Gal_mutarotas_2 domain-containing protein (LOC100817168) in Glycine max

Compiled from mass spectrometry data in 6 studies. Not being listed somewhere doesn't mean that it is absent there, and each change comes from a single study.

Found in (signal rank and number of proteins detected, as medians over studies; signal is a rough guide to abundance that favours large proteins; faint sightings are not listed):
* root | no. 490 of 5500 (1 study)
* alternative protein food | no. 880 of 4300 (1 study)
* radicle | no. 750 of 3100 (1 study)
* leaf | no. 1800 of 7200 (1 study)
* tofu | no. 770 of 1300 (1 study)
* seed | no. 1900 of 3500 (1 study)